# Bos taurus Small ribosomal subunit protein eS10 (RPS10) [Q3T0F4]

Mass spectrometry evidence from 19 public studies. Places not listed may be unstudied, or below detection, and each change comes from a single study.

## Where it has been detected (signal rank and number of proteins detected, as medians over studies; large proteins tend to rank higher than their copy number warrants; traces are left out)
myoblasts: rank 72 of 4800 (1 study)
granulosa cells: rank 120 of 4100 (1 study)
soft palate epithelial cells (Bos taurus with Foot-and-mouth disease virus): rank 210 of 2400 (1 study)
MDBK cells: rank 240 of 3100 (1 study)
MDBK cells (Bos taurus with Caprine alphaherpesvirus 1): rank 260 of 3100 (1 study)
cumulus cells: rank 260 of 2100 (1 study)
anterior pituitary: rank 500 of 3800 (1 study)
liver: rank 220 of 720 (1 study)
endometrial epithelial cells: rank 460 of 1700 (1 study)
kidney: rank 870 of 5200 (1 study)
blastocyst: rank 620 of 2200 (2 studies, 350 to 880)
rumen epithelium: rank 790 of 3000 (1 study)
corpus luteum: rank 640 of 1700 (1 study)
submandibular gland: rank 990 of 3100 (1 study)
8-12 cell embryo: rank 1000 of 1600 (1 study)
4-6 cell embryo: rank 1100 of 1600 (1 study)
peripheral blood lymphocytes: rank 1200 of 1900 (1 study)
embryo: rank 1200 of 1700 (1 study)
testis: rank 2000 of 4400 (1 study)

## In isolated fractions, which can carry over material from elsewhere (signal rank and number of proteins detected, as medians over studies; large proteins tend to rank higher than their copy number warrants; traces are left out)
lens cortex, insoluble fraction: rank 250 of 1200 (1 study)
uterine fluid, extracellular vesicles: rank 430 of 2100 (1 study)

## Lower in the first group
estrous cycle day 8-12 vs day 5-7 [corpus luteum of German Fleckvieh dairy cows]: 2.1x (n=8)
conventional differentiation medium vs undifferentiated myoblasts in myoblast medium [primary bovine myoblast lines derived from skeletal muscle and expanded in culture]: 1.4x (n=2)

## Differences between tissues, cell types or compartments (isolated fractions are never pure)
outer cortex region 1 vs outer cortex region 2 [insoluble fraction of lens cortex fiber cells from bovine lenses]: 2.7x higher (n=4)
outer cortex region 1 vs outer cortex region 2 [soluble fraction of lens cortex fiber cells from bovine lenses]: 3.5x higher (n=4)
outer cortex region 2 vs inner cortex [insoluble fraction of lens cortex fiber cells from bovine lenses]: 41x higher (n=4)